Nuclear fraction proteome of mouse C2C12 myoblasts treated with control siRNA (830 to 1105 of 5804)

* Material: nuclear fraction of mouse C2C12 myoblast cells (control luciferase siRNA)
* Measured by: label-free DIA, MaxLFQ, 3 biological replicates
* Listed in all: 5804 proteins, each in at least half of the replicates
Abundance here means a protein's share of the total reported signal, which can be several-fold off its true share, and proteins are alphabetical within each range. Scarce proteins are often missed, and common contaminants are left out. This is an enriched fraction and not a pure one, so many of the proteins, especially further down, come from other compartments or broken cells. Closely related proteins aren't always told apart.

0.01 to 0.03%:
RIKEN cDNA A430005L14 gene (A430005L14Rik); Broad substrate specificity ATP-binding cassette transporter ABCG2 (Abcg2): known location: cell membrane and apical cell membrane; Alpha-centractin (Actr1a): known location: cytoplasm and cytoskeleton; Beta-centractin (Actr1b): known location: cytoplasm and cytoskeleton; Activity-dependent neuroprotector homeobox protein (Adnp): known location: nucleus and chromosome; Protein ELYS (Ahctf1): known location: chromosome and centromere; Apoptosis-inducing factor 1, mitochondrial (Aifm1): known location: mitochondrion and cytoplasm; A-kinase anchor protein 8 (Akap8): known location: nucleus and nucleolus; Aldehyde dehydrogenase, mitochondrial (Aldh2): known location: mitochondrion; Anaphase-promoting complex subunit 1 (Anapc1); Anaphase-promoting complex subunit 5 (Anapc5): known location: nucleus and cytoplasm; Annexin A6 (Anxa6): known location: cytoplasm and melanosome; Aquaporin-1 (Aqp1): known location: cell membrane; Rho GDP-dissociation inhibitor 1 (Arhgdia): known location: cytoplasm; Armadillo repeat-containing protein 8 (Armc8): known location: nucleus and cytoplasm; Armadillo repeat-containing, X-linked 4 (Armcx4); ATPase family AAA domain-containing protein 3A (Atad3a): known location: mitochondrion; Activating transcription factor 7-interacting protein 1 (Atf7ip): known location: nucleus; Sodium/potassium-transporting ATPase subunit alpha-1 (Atp1a1): known location: cell membrane and basolateral cell membrane; ATP synthase F(1) complex subunit delta, mitochondrial (Atp5f1d): known location: mitochondrion; ATP synthase F(0) complex subunit g, mitochondrial (Atp5mg): known location: mitochondrion.
ATP synthase peripheral stalk subunit OSCP, mitochondrial (Atp5po): known location: mitochondrion; V-type proton ATPase 116 kDa subunit a 1 (Atp6v0a1): known location: cytoplasmic vesicle and clathrin-coated vesicle membrane; V-type proton ATPase subunit B, brain isoform (Atp6v1b2): known location: apical cell membrane and melanosome; V-type proton ATPase subunit H (Atp6v1h): known location: cytoplasmic vesicle and clathrin-coated vesicle membrane; BAR/IMD domain-containing adapter protein 2 (Baiap2): known location: cytoplasm and membrane; Bcl-2 homologous antagonist/killer (Bak1): known location: mitochondrion; B-cell receptor-associated protein 31 (Bcap31): known location: endoplasmic reticulum; BMP-2-inducible protein kinase (Bmp2k): known location: nucleus; BMS1 homolog, ribosome assembly protein (Yeast) (Bms1); Biorientation of chromosomes in cell division protein 1-like 1 (Bod1l): known location: chromosome; Calnexin (Canx): known location: endoplasmic reticulum and mitochondrion; Caveolae-associated protein 4 (Cavin4): known location: cytoplasm and myofibril; Core-binding factor subunit beta (Cbfb): known location: nucleus; Chromobox protein homolog 1 (Cbx1): known location: nucleus; Chromobox protein homolog 3 (Cbx3): known location: nucleus; Coiled-coil domain-containing protein 127 (Ccdc127); Coiled-coil domain-containing protein 137 (Ccdc137): known location: chromosome; T-complex protein 1 subunit beta (Cct2): known location: cytoplasm; T-complex protein 1 subunit epsilon (Cct5): known location: cytoplasm and cytoskeleton; T-complex protein 1 subunit eta (Cct7): known location: cytoplasm; CD2 antigen cytoplasmic tail-binding protein 2 (Cd2bp2): known location: cytoplasm and nucleus.
CD44 antigen (Cd44): known location: cell membrane and cell projection; Cell division cycle protein 23 homolog (Cdc23); Cyclin-dependent kinase 11B (Cdk11b); Cyclin-dependent kinase 9 (Cdk9): known location: nucleus and cytoplasm; CUGBP Elav-like family member 1 (Celf1): known location: nucleus and cytoplasm; Centrosomal protein of 104 kDa (Cep104): known location: cell projection and cilium; Chromosome alignment-maintaining phosphoprotein 1 (Champ1): known location: nucleus and chromosome; DNA helicase (Chd3); Cold-inducible RNA-binding protein (Cirbp): known location: nucleus and nucleoplasm; Cytochrome c oxidase assembly protein COX20, mitochondrial (Cox20): known location: mitochondrion; Cytochrome c oxidase subunit 5A, mitochondrial (Cox5a): known location: mitochondrion; Cysteine-rich protein 2 (Crip2); Cartilage-associated protein (Crtap): known location: secreted and extracellular space; Crystallin beta-gamma domain-containing 1 (Crybg1); Casein kinase I isoform alpha (Csnk1a1): known location: cytoplasm and cytoskeleton; Cullin-4B (Cul4b): known location: cytoplasm and nucleus; Homeobox protein cut-like 1 (Cux1): known location: nucleus; ATP-dependent DNA helicase DDX31 (Ddx31): known location: nucleus and nucleolus; ATP-dependent RNA helicase DDX51 (Ddx51): known location: nucleus and nucleolus; Protein DEK (Dek): known location: nucleus; Dehydrogenase/reductase SDR family member 7B (Dhrs7b): known location: endoplasmic reticulum.
DEAH (Asp-Glu-Ala-His) box polypeptide 37 (Dhx37); Death-inducer obliterator 1 (Dido1): known location: cytoplasm and nucleus; Dimethyladenosine transferase (Dimt1): known location: nucleus and nucleoplasm; Exosome complex exonuclease RRP44 (Dis3): known location: cytoplasm and nucleus; Cytoplasmic dynein 1 light intermediate chain 1 (Dync1li1): known location: cytoplasm and chromosome; Cytoplasmic dynein 1 light intermediate chain 2 (Dync1li2): known location: cytoplasm and cytoskeleton; Enhancer of mRNA-decapping protein 4 (Edc4): known location: cytoplasm and p-body; Elongation factor 1-beta (Eef1b); Eukaryotic translation initiation factor 2 subunit 1 (Eif2s1): known location: cytoplasm and stress granule; Eukaryotic translation initiation factor 2 subunit 2 (Eif2s2): known location: cytoplasm and cytosol; Eukaryotic translation initiation factor 2 subunit 3, X-linked (Eif2s3x): known location: cytoplasm and cytosol; Eukaryotic translation initiation factor 3 subunit A (Eif3a): known location: cytoplasm and cytoskeleton; Eukaryotic translation initiation factor 3 subunit E (Eif3e): known location: cytoplasm and nucleus; Eukaryotic translation initiation factor 3 subunit L (Eif3l): known location: cytoplasm; Eukaryotic initiation factor 4A-II (Eif4a2); Eukaryotic translation initiation factor 4 gamma 1 (Eif4g1): known location: cytoplasm and nucleus; ER membrane protein complex subunit 2 (Emc2): known location: endoplasmic reticulum; Epsin-2 (Epn2): known location: cytoplasm; Bifunctional glutamate/proline--tRNA ligase (Eprs1): known location: cytoplasm and cytosol; Epidermal growth factor receptor kinase substrate 8 (Eps8): known location: cytoplasm and cell cortex; Erlin-1 (Erlin1): known location: endoplasmic reticulum.
Exosome complex exonuclease RRP42 (Exosc7): known location: nucleus and nucleolus; Ezrin (Ezr): known location: apical cell membrane and cell projection; FAS-associated factor 2 (Faf2): known location: cytoplasm and lipid droplet; F-box only protein 28 (Fbxo28): known location: chromosome and centromere; Peptidyl-prolyl cis-trans isomerase FKBP10 (Fkbp10): known location: endoplasmic reticulum; Peptidyl-prolyl cis-trans isomerase FKBP8 (Fkbp8): known location: mitochondrion; Flotillin-2 (Flot2): known location: cell membrane and membrane; Fos-related antigen 2 (Fosl2): known location: nucleus; pre-rRNA 2'-O-ribose RNA methyltransferase FTSJ3 (Ftsj3): known location: nucleus and nucleolus; UAP56-interacting factor (Fyttd1): known location: nucleus and nucleoplasm; Polypeptide N-acetylgalactosaminyltransferase 1 (Galnt1): known location: Golgi and secreted; Rab GDP dissociation inhibitor beta (Gdi2): known location: cytoplasm and membrane; Glycerol kinase (Gk): known location: mitochondrion and nucleus; mRNA export factor GLE1 (Gle1): known location: nucleus and cytoplasm; Golgi apparatus protein 1 (Glg1): known location: cell membrane and Golgi; Guanine nucleotide-binding protein subunit alpha-11 (Gna11): known location: cell membrane and cytoplasm; Guanine nucleotide-binding protein G(i) subunit alpha-3 (Gnai3): known location: cytoplasm and cell membrane; Guanine nucleotide-binding protein G(o) subunit alpha (Gnao1): known location: cell membrane and membrane; Golgin subfamily A member 2 (Golga2): known location: Golgi and endoplasmic reticulum; Probable glutathione peroxidase 8 (Gpx8): known location: membrane; Gelsolin (Gsn): known location: cytoplasm and cytoskeleton.
General transcription factor 3C polypeptide 4 (Gtf3c4): known location: nucleus; Trifunctional enzyme subunit alpha, mitochondrial (Hadha): known location: mitochondrion; Trifunctional enzyme subunit beta, mitochondrial (Hadhb): known location: mitochondrion and endoplasmic reticulum; Host cell factor 2 (Hcfc2): known location: cytoplasm and nucleus; Lymphocyte-specific helicase (Hells): known location: nucleus; High mobility group protein B1 (Hmgb1): known location: nucleus and cytoplasm; High mobility group protein B2 (Hmgb2): known location: nucleus and chromosome; Heparan sulfate 2-O-sulfotransferase 1 (Hs2st1): known location: Golgi; Heat shock-related 70 kDa protein 2 (Hspa2): known location: cytoplasm and cytoskeleton; Isoleucine--tRNA ligase, cytoplasmic (Iars1): known location: cytoplasm and cytosol; Protein Red (Ik): known location: nucleus and nucleoplasm; Chromatin-remodeling ATPase INO80 (Ino80): known location: cytoplasm and nucleus; Integrator complex subunit 11 (Ints11): known location: nucleus and cytoplasm; Integrator complex subunit 2 (Ints2): known location: nucleus and cytoplasm; Ras GTPase-activating-like protein IQGAP1 (Iqgap1): known location: cell membrane and nucleus; Probable E3 ubiquitin-protein ligase IRF2BPL (Irf2bpl): known location: nucleus; Lysine-specific demethylase 2A (Kdm2a): known location: nucleus and nucleoplasm; Kinesin-like protein KIF11 (Kif11): known location: cytoplasm and cytoskeleton; Kinesin-like protein KIF2C (Kif2c): known location: cytoplasm and cytoskeleton; Kinesin-like protein KIFC3 (Kifc3): known location: cytoplasm and cytoskeleton; La-related protein 7 (Larp7): known location: nucleus and nucleoplasm.
Galectin-8 (Lgals8): known location: cytoplasmic vesicle and cytoplasm; Protein-lysine 6-oxidase (Lox): known location: secreted and extracellular space; Prolow-density lipoprotein receptor-related protein 1 (Lrp1): known location: cell membrane and membrane; Leucine-rich repeat-containing protein 59 (Lrrc59): known location: microsome membrane and endoplasmic reticulum; Leucine zipper protein 1 (Luzp1): known location: cytoplasm and cytoskeleton; MAD2L1-binding protein (Mad2l1bp): known location: nucleus and nucleoplasm; E3 ubiquitin-protein transferase MAEA (Maea): known location: cytoplasm and nucleus; Transcription factor MafG (Mafg): known location: nucleus; Alpha-mannosidase 2 (Man2a1): known location: Golgi; Microtubule-associated protein 1 light chain 3 beta (Map1lc3b): known location: cytoplasmic vesicle and autophagosome membrane; Microtubule-associated protein 4 (Map4): known location: cytoplasm and cytoskeleton; Mitochondrial antiviral-signaling protein (Mavs): known location: mitochondrion and peroxisome; Muscleblind-like protein 2 (Mbnl2): known location: nucleus and cytoplasm; DNA replication licensing factor MCM2 (Mcm2): known location: nucleus and chromosome; Mediator of DNA damage checkpoint protein 1 (Mdc1): known location: nucleus and chromosome; Mediator of RNA polymerase II transcription subunit 1 (Med1): known location: nucleus; Mediator of RNA polymerase II transcription subunit 13 (Med13): known location: nucleus; Mediator of RNA polymerase II transcription subunit 17 (Med17): known location: nucleus; Menin (Men1): known location: nucleus; 7SK snRNA methylphosphate capping enzyme (Mepce): known location: nucleus; U3 small nucleolar ribonucleoprotein protein MPP10 (Mphosph10): known location: nucleus and nucleolus.
Myosin, light chain 12A, regulatory, non-sarcomeric (Myl12a); Myosin regulatory light polypeptide 9 (Myl9): known location: cytoplasm and cytoskeleton; Nucleus accumbens-associated protein 1 (Nacc1): known location: nucleus and cytoplasm; Nucleosome assembly protein 1-like 1 (Nap1l1): known location: nucleus and cytoplasm; Neural cell adhesion molecule 1 (Ncam1): known location: cell membrane; Condensin-2 complex subunit G2 (Ncapg2): known location: nucleus; Nuclear cap-binding protein subunit 1 (Ncbp1): known location: nucleus and cytoplasm; Nuclear receptor coactivator 5 (Ncoa5): known location: nucleus; Nuclear receptor corepressor 2 (Ncor2): known location: nucleus; NADH dehydrogenase [ubiquinone] 1 alpha subcomplex subunit 12 (Ndufa12): known location: mitochondrion; NADH dehydrogenase [ubiquinone] 1 beta subcomplex subunit 11, mitochondrial (Ndufb11): known location: mitochondrion; NADH dehydrogenase [ubiquinone] 1 beta subcomplex subunit 7 (Ndufb7): known location: mitochondrion; NADH dehydrogenase [ubiquinone] 1 subunit C2 (Ndufc2): known location: mitochondrion; NADH dehydrogenase [ubiquinone] iron-sulfur protein 2, mitochondrial (Ndufs2): known location: mitochondrion; E3 ubiquitin-protein ligase NEDD4 (Nedd4): known location: cytoplasm and nucleus; NAD(P) transhydrogenase, mitochondrial (Nnt): known location: mitochondrion; Nucleolar complex protein 4 homolog (Noc4l): known location: nucleus and nucleolus; Nucleolar protein 10 (Nol10): known location: nucleus and nucleolus; Nucleolar protein 6 (Nol6): known location: nucleus and nucleolus; Nucleoplasmin-3 (Npm3): known location: nucleus and nucleolus; Nucleoporin NUP188 (Nup188): known location: nucleus and nuclear pore complex.
Nuclear pore glycoprotein p62 (Nup62): known location: nucleus and nuclear pore complex; OCIA domain-containing protein 1 (Ociad1): known location: endosome; 2-oxoglutarate dehydrogenase complex component E1 (Ogdh): known location: mitochondrion and nucleus; Origin recognition complex subunit 1 (Orc1): known location: nucleus; Origin recognition complex subunit 4 (Orc4): known location: nucleus; Proliferation-associated protein 2G4 (Pa2g4): known location: cytoplasm and nucleus; Platelet-activating factor acetylhydrolase IB subunit beta (Pafah1b1): known location: cytoplasm and cytoskeleton; Presenilin-associated rhomboid-like protein, mitochondrial (Parl): known location: mitochondrion and nucleus; POZ (BTB) and AT hook-containing zinc finger 1 (Patz1): known location: nucleus; Pyruvate dehydrogenase E1 component subunit alpha, somatic form, mitochondrial (Pdha1): known location: mitochondrion; Pyruvate dehydrogenase E1 component subunit beta, mitochondrial (Pdhb): known location: mitochondrion; Protein disulfide-isomerase A3 (Pdia3): known location: endoplasmic reticulum and melanosome; Paternally-expressed gene 3 protein (Peg3): known location: nucleus and cytoplasm; Phosphoglycerate mutase 1 (Pgam1); PHD finger protein 10 (Phf10): known location: nucleus; Phosphatidylinositol-binding clathrin assembly protein (Picalm): known location: cell membrane and membrane; DNA-directed RNA polymerase I subunit RPA49 (Polr1e): known location: nucleus and nucleolus; DNA-directed RNA polymerases I, II, and III subunit RPABC1 (Polr2e): known location: nucleus and nucleolus; Peptidyl-prolyl cis-trans isomerase E (Ppie): known location: nucleus; Serine/threonine-protein phosphatase 2A 56 kDa regulatory subunit (Ppp2r5d); Polypyrimidine tract-binding protein 3 (Ptbp3).
Poly(U)-binding-splicing factor PUF60 (Puf60): known location: nucleus; Pumilio homolog 3 (Pum3): known location: nucleus and nucleolus; Transcriptional regulator protein Pur-beta (Purb): known location: nucleus; Ras-related protein Rab-10 (Rab10): known location: cytoplasmic vesicle membrane and Golgi; Ras-related protein Rab-11B (Rab11b): known location: recycling endosome membrane and cytoplasmic vesicle; Ras-related protein Rab-2A (Rab2a): known location: endoplasmic reticulum and melanosome; Ras-related protein Rab-6A (Rab6a): known location: Golgi and cytoplasmic vesicle; RalA-binding protein 1 (Ralbp1): known location: cell membrane and cytoplasm; Ribonucleoprotein PTB-binding 1 (Raver1): known location: nucleus and cytoplasm; RNA binding protein fox-1 homolog 2 (Rbfox2): known location: nucleus and cytoplasm; RNA-binding protein 15 (Rbm15): known location: nucleus and nucleoplasm; RNA-binding protein 28 (Rbm28): known location: nucleus and nucleolus; RNA-binding protein 7 (Rbm7): known location: nucleus and nucleoplasm; RNA 3'-terminal phosphate cyclase-like protein (Rcl1): known location: nucleus and nucleolus; REST corepressor 1 (Rcor1): known location: nucleus; Replication factor C subunit 2 (Rfc2): known location: nucleus; Replication factor C subunit 4 (Rfc4): known location: nucleus; MHC class II regulatory factor RFX1 (Rfx1): known location: nucleus; Telomere-associated protein RIF1 (Rif1): known location: nucleus and chromosome; Ribosomal oxygenase 1 (Riox1): known location: nucleus and nucleolus; Regulator of microtubule dynamics protein 3 (Rmdn3): known location: mitochondrion and cytoplasm.
Large ribosomal subunit protein eL34 (Rpl34): known location: cytoplasm and cytosol; Large ribosomal subunit protein eL43 (Rpl37a): known location: cytoplasm; Ribonuclease P protein subunit p30 (Rpp30): known location: nucleus and nucleolus; Regulation of nuclear pre-mRNA domain-containing protein 2 (Rprd2); Active regulator of SIRT1 (Rps19bp1): known location: nucleus and nucleolus; Ribosomal RNA processing protein 1 homolog B (Rrp1b): known location: nucleus and nucleolus; Ribosomal RNA-processing protein 7 homolog A (Rrp7a): known location: nucleus and nucleolus; Ribosome biogenesis regulatory protein homolog (Rrs1): known location: nucleus and nucleolus; Protein S100-A16 (S100a16): known location: nucleus and nucleolus; Sterile alpha motif domain-containing protein 1 (Samd1): known location: nucleus and chromosome; Histone deacetylase complex subunit SAP130 (Sap130): known location: nucleus; Histone deacetylase complex subunit SAP18 (Sap18): known location: nucleus and cytoplasm; Histone deacetylase complex subunit SAP30 (Sap30): known location: nucleus; Translocation protein SEC62 (Sec62): known location: endoplasmic reticulum; Nucleoporin SEH1 (Seh1l): known location: chromosome and centromere; Septin-2 (Septin2): known location: cytoplasm and cytoskeleton; SERPINE1 mRNA-binding protein 1 (Serbp1): known location: cytoplasm and nucleus; Superkiller complex protein 8 (Skic8): known location: nucleus and cytoplasm; Mitochondrial carnitine/acylcarnitine carrier protein (Slc25a20): known location: mitochondrion; Adenosine 3'-phospho 5'-phosphosulfate transporter 1 (Slc35b2): known location: Golgi; Solute carrier family 4 (anion exchanger), member 1, adaptor protein (Slc4a1ap).
SWI/SNF-related matrix-associated actin-dependent regulator of chromatin subfamily D member 2 (Smarcd2): known location: nucleus; Structural maintenance of chromosomes protein 2 (Smc2): known location: nucleus and cytoplasm; Structural maintenance of chromosomes flexible hinge domain-containing protein 1 (Smchd1): known location: chromosome; Survival of motor neuron-related-splicing factor 30 (Smndc1): known location: nucleus and cajal body; Acid sphingomyelinase-like phosphodiesterase 3b (Smpdl3b): known location: secreted and cell membrane; Staphylococcal nuclease domain-containing protein 1 (Snd1): known location: cytoplasm and nucleus; SNW domain-containing protein 1 (Snw1): known location: nucleus; Vinexin (Sorbs3): known location: cell junction and focal adhesion; Signal peptidase complex subunit 3 (Spcs3): known location: endoplasmic reticulum; Serine/arginine-rich splicing factor 4 (Srsf4): known location: nucleus; Single-stranded DNA-binding protein, mitochondrial (Ssbp1): known location: mitochondrion; Metalloreductase STEAP3 (Steap3): known location: endosome membrane; Stress-induced-phosphoprotein 1 (Stip1): known location: cytoplasm and nucleus; Serine-threonine kinase receptor-associated protein (Strap): known location: cytoplasm and nucleus; Small ubiquitin-related modifier 2 (Sumo2): known location: nucleus and pml body; Nesprin-2 (Syne2): known location: nucleus and sarcoplasmic reticulum membrane; Synaptopodin-2 (Synpo2): known location: nucleus and cytoplasm; Synaptotagmin-like protein 2 (Sytl2): known location: melanosome membrane and cell membrane; TATA-box-binding protein-associated factor 4 (Taf4); Transcription initiation factor TFIID subunit 5 (Taf5): known location: nucleus; F-box-like/WD repeat-containing protein TBL1XR1 (Tbl1xr1): known location: nucleus.
Transcription elongation regulator 1 (Tcerg1): known location: nucleus; THO complex subunit 3 (Thoc3): known location: nucleus; Mitochondrial import inner membrane translocase subunit Tim17-B (Timm17b): known location: mitochondrion; Talin-2 (Tln2): known location: cytoplasm and cell junction; Transmembrane protein 11, mitochondrial (Tmem11): known location: mitochondrion; Putative divalent cation/proton antiporter TMEM165 (Tmem165): known location: Golgi; Transmembrane protein 209 (Tmem209): known location: membrane and nucleus; Thioredoxin-related transmembrane protein 4 (Tmx4): known location: nucleus and endoplasmic reticulum; DNA topoisomerase 2-alpha (Top2a): known location: cytoplasm and nucleus; Triosephosphate isomerase (Tpi1): known location: cytoplasm; Transformer-2 protein homolog alpha (Tra2a): known location: nucleus; Transformation/transcription domain-associated protein (Trrap): known location: nucleus; Twinfilin-1 (Twf1): known location: cytoplasm and cytoskeleton; Thioredoxin-like protein 1 (Txnl1): known location: cytoplasm and nucleus; U3 small nucleolar RNA-associated protein 6 homolog (Utp6): known location: nucleus and nucleolus; Vascular endothelial zinc finger 1 (Vezf1); WW domain-binding protein 11 (Wbp11): known location: nucleus and cytoplasm; WD repeat-containing protein 43 (Wdr43): known location: nucleus and nucleolus; WD repeat-containing protein 75 (Wdr75): known location: nucleus and nucleolus; Protein Wiz (Wiz): known location: nucleus; YEATS domain-containing protein 2 (Yeats2): known location: nucleus.
Tyrosine-protein kinase Yes (Yes1): known location: cell membrane and cytoplasm; Zinc finger and BTB domain-containing protein 7A (Zbtb7a): known location: nucleus; Zinc finger protein 933 (Zfp933).